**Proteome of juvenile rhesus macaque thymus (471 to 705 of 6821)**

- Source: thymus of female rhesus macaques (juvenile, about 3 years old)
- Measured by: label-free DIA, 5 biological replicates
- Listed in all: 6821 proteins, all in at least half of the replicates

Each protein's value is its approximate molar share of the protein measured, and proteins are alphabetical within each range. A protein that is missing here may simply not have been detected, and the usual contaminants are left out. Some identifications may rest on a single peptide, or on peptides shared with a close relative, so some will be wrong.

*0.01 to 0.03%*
gene_or_accession,description
A0A059TER6,Microtubule-associated protein
A0A1D5Q0D8,
A0A1D5Q0P6,
A0A1D5Q138,
A0A1D5Q1X9,
A0A1D5Q284,
A0A1D5Q361,
A0A1D5Q4F5,
A0A1D5Q4Q7,
A0A1D5Q622,
A0A1D5Q933,
A0A1D5QE69,
A0A1D5QEI2,
A0A1D5QF56,
A0A1D5QJQ3,
A0A1D5QJU7,
A0A1D5QMG1,
A0A1D5QP73,
A0A1D5QPG0,
A0A1D5QQW6,
A0A1D5QW32,
A0A1D5QWM5,
A0A1D5QX99,
A0A1D5R1C2,
A0A1D5R1M9,S-phase kinase-associated protein 1
A0A1D5R846,
A0A1D5R8D1,
A0A1D5RAL5,
A0A1D5RAN0,
A2M,Alpha-2-macroglobulin
ABHD14B,Putative protein-lysine deacylase ABHD14B
ACADS,"Short-chain specific acyl-CoA dehydrogenase, mitochondrial"
ACOT4,palmitoyl-CoA hydrolase
AK2,"Adenylate kinase 2, mitochondrial"
AKR1D1,Aldo-keto reductase family 1 member D1
AKR7L,"Aldo-keto reductase family 7, member A2 (aflatoxin aldehyde reductase)"
ALDH1A2,Aldehyde dehydrogenase 1 family member A2
ALKBH4,"AlkB homolog 4, lysine demethylase"
ALYREF,Aly/REF export factor
AOC3,Amine oxidase
AP3M2,AP-3 complex subunit mu-2
API5,Apoptosis inhibitor 5
APOA2,Apolipoprotein A-II
ARHGEF1,Rho guanine nucleotide exchange factor 1
ARL6IP5,PRA1 family protein
ARPC2,Arp2/3 complex 34 kDa subunit
ATIC,Bifunctional purine biosynthesis protein ATIC
BLVRB,Flavin reductase (NADPH)
C1QBP,"Complement component 1 Q subcomponent-binding protein, mitochondrial"
CACYBP,Calcyclin-binding protein
CAND1,Cullin associated and neddylation dissociated 1
CAPZA2,F-actin-capping protein subunit alpha
CARHSP1,Calcium-regulated heat-stable protein 1
CAVIN1,Caveolae associated protein 1
CCT2,T-complex protein 1 subunit beta
CCT7,T-complex protein 1 subunit eta
CDO1,Cysteine dioxygenase
CEPT1,Choline/ethanolaminephosphotransferase 1
CHD1,Chromodomain helicase DNA binding protein 1
CLTA,Clathrin light chain
CMPK1,UMP-CMP kinase
CNDP1,Cytosolic non-specific dipeptidase
CPA3,Carboxypeptidase A3
CROCC,"Ciliary rootlet coiled-coil, rootletin"
CYC1,"Cytochrome c1, heme protein, mitochondrial"
DAZAP1,Cold-inducible RNA-binding protein
DDX3X,RNA helicase
DHX15,ATP-dependent RNA helicase DHX15
DLAT,Dihydrolipoamide acetyltransferase component of pyruvate dehydrogenase complex
DNM2,Dynamin-2
DPT,Dermatopontin
EDF1,Endothelial differentiation-related factor 1
EGK_00344,Basement membrane-specific heparan sulfate proteoglycan core protein
EGK_04932,Collagen alpha-3(VI) chain
EGK_06292,26S proteasome regulatory subunit 6A
EGK_06529,Tripeptidyl-peptidase 1
EGK_10578,"Delta(3,5)-Delta(2,4)-dienoyl-CoA isomerase, mitochondrial"
EGK_10871,U1 small nuclear ribonucleoprotein 70 kDa
EGK_11172,Ig-like domain-containing protein
EGK_12682,Septin
EGK_12957,Peptidase S1 domain-containing protein
EGK_13111,Adenine phosphoribosyltransferase
EGK_13188,Protein KNP-I
EGK_14307,Protein disulfide-isomerase
EGK_14448,Peptidyl-prolyl cis-trans isomerase
EGK_14564,Histone H2B
EGK_14800,High mobility group protein HMG-I/HMG-Y
EGK_16177,Fibrinogen gamma chain
EGK_18824,Glutathione reductase
EGK_19775,hexokinase
EIF4A3,Eukaryotic initiation factor 4A-III
EIF6,Eukaryotic translation initiation factor 6
F13A1,Coagulation factor XIII A chain
F6TZC2,
F6VSH3,
F6W4Z5,
F6WHL1,
F6WPP9,
F6X8A9,
F6XFK1,
F6ZLR4,
F7BKH1,
F7C7H6,
F7D0N2,
F7DV12,
F7F1P8,
F7FEL4,
F7FGC5,
F7FKY6,
F7FNK7,40S ribosomal protein S25
F7HH64,
FAAH2,fatty acid amide hydrolase
FGA,Fibrinogen alpha chain
FGB,Fibrinogen beta chain
FLNB,Filamin B
FSCN1,Fascin
G7MS41,
GDI1,Rab GDP dissociation inhibitor
GNB1,Guanine nucleotide-binding protein G(I)/G(S)/G(T) subunit beta-1
GOT1,Aspartate aminotransferase
GPNMB,Transmembrane glycoprotein NMB
GSTM2,Glutathione S-transferase
GTF3C4,Ral transcription factor IIIC subunit 4
H1-1,"H1.1 linker histone, cluster member"
H9ERY2,
HCLS1,Hematopoietic lineage cell-specific protein
HDGF,Heparin binding growth factor
HP1BP3,Heterochromatin protein 1-binding protein 3
HPX,Hemopexin
ILF3,Interleukin enhancer binding factor 3
IMMT,MICOS complex subunit MIC60
INSC,Protein inscuteable homolog
KRT18,Keratin 18
LOC706480,Nucleosome assembly protein 1-like 1
LOC714689,Nuclear factor NF-kappa-B p100 subunit
LOC719242,Large ribosomal subunit protein eL20
LSM7,U6 snRNA-associated Sm-like protein LSm7
LSP1,Lymphocyte specific protein 1
LUC7L2,RNA-binding protein Luc7-like
MAGOH,Protein mago nashi homolog
NDUFA13,NADH dehydrogenase [ubiquinone] 1 alpha subcomplex subunit 13
NDUFA2,NADH dehydrogenase [ubiquinone] 1 alpha subcomplex subunit 2
NDUFA9,"NADH dehydrogenase [ubiquinone] 1 alpha subcomplex subunit 9, mitochondrial"
NDUFB10,NADH dehydrogenase [ubiquinone] 1 beta subcomplex subunit 10
NDUFV1,"NADH dehydrogenase [ubiquinone] flavoprotein 1, mitochondrial"
NDUFV2,"NADH dehydrogenase [ubiquinone] flavoprotein 2, mitochondrial"
NFATC2,Nuclear factor of activated T cells 2
PARP1,Poly [ADP-ribose] polymerase
PCMT1,Protein-L-isoaspartate O-methyltransferase
PCNA,DNA sliding clamp PCNA
PEPD,Xaa-Pro dipeptidase
PGD,"6-phosphogluconate dehydrogenase, decarboxylating"
PHGDH,D-3-phosphoglycerate dehydrogenase
PLEC,Plectin
PLIN1,Perilipin
PLS1,Plastin 1
POR,NADPH--cytochrome P450 reductase
PPA1,Inorganic pyrophosphatase
PPIF,Peptidyl-prolyl cis-trans isomerase
PRKCSH,Glucosidase 2 subunit beta
PRPF19,Pre-mRNA-processing factor 19
PRPH,Vimentin
PRPS2,Ribose-phosphate pyrophosphokinase 2
PSMA3,Proteasome subunit alpha type
PSMA5,Proteasome subunit alpha type
PSMA7,Proteasome subunit alpha type
PSMB2,Proteasome subunit beta
PSMB4,Proteasome subunit beta
PSMB9,Proteasome subunit beta
PTPA,Serine/threonine-protein phosphatase 2A activator
PTPRCAP,Protein tyrosine phosphatase receptor type C associated protein
RAB11B,small monomeric GTPase
RAD23B,UV excision repair protein RAD23
RBM39,RNA binding motif protein 39
RBM8A,RNA-binding protein 8A
RCC1,Regulator of chromosome condensation
RPIA,Ribose-5-phosphate isomerase
RPL14,Large ribosomal subunit protein eL14
RPL27,60S ribosomal protein L27
RPL3,60S ribosomal protein L3
RPL30,Large ribosomal subunit protein eL30
RPL38,Large ribosomal subunit protein eL38
RPL5,Large ribosomal subunit protein uL18
RPL8,Large ribosomal subunit protein uL2
RPS11,Small ribosomal subunit protein uS17
RPS17,Small ribosomal subunit protein eS17
RPS19,Small ribosomal subunit protein eS19
RTN4,Reticulon
RUVBL2,RuvB-like helicase
S100A4,Protein S100
SAFB2,Scaffold attachment factor B2
SARNP,SAP domain-containing ribonucleoprotein
SERPINB9,Serpin B9
SF3B3,Splicing factor 3B subunit 3
SLC25A4,ADP/ATP translocase
SND1,Staphylococcal nuclease domain-containing protein
SPHK2,sphingosine kinase
SPTBN1,Spectrin beta chain
SRSF6,Serine and arginine rich splicing factor 6
SSRP1,FACT complex subunit SSRP1
SUCLA2,"Succinate--CoA ligase [ADP-forming] subunit beta, mitochondrial"
TAGLN,Transgelin
TCF7,Transcription factor 7
TGFBI,Transforming growth factor-beta-induced protein ig-h3
THRAP3,Thyroid hormone receptor associated protein 3
TPD52L2,Tumor protein D54 isoform a
TPM1,Tropomyosin 1
TPM4,Tropomyosin 4
TPT1,Translationally-controlled tumor protein
TTR,Transthyretin
TUBA4A,Tubulin alpha chain
UBA2,SUMO-activating enzyme subunit 2
UBE2D3,E2 ubiquitin-conjugating enzyme
UBE2I,Ubiquitin conjugating enzyme E2 I
UGP2,UTP--glucose-1-phosphate uridylyltransferase
USP5,Ubiquitin carboxyl-terminal hydrolase
VCL,Vinculin
YWHAG,14-3-3 protein gamma
YWHAH,14-3-3 protein eta

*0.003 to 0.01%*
gene_or_accession,protein_name
A0A1D5Q088,
A0A1D5R0G7,
A0A1D5RJN2,
COPA,Coatomer subunit alpha
DNAJC10,DnaJ homolog subfamily C member 10
F6W4A3,
F7GWY2,
GLRX,Glutaredoxin-1
GLUD1,"Glutamate dehydrogenase 1, mitochondrial"
GPX4,Glutathione peroxidase
LOC100427967,Galectin
MCM2,DNA replication licensing factor MCM2
NHERF1,Na(+)/H(+) exchange regulatory cofactor NHE-RF1
NUTF2,Nuclear transport factor 2
PC,Pyruvate carboxylase
SRI,Sorcin